Title: G3BP2, G3BP stress granule assembly factor 2, Chlorocebus sabaeus [A0A0D9QXD5]

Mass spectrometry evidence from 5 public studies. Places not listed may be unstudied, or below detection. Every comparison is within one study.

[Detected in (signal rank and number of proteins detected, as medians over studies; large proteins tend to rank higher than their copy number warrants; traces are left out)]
- COS-7 cells [rank 1400 of 7900 (1 study)]
- Vero E6 cells (Chlorocebus sabaeus with Severe acute respiratory syndrome coronavirus 2) [rank 1600 of 4300 (4 studies, 770 to 2900)]
- Vero E6 cells [rank 1800 of 5100 (2 studies, 1800 to 1900)]

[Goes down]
- Vero E6 African green monkey kidney cells; SARS-CoV-2 infection (24 h) vs mock: 1.5x (n=3)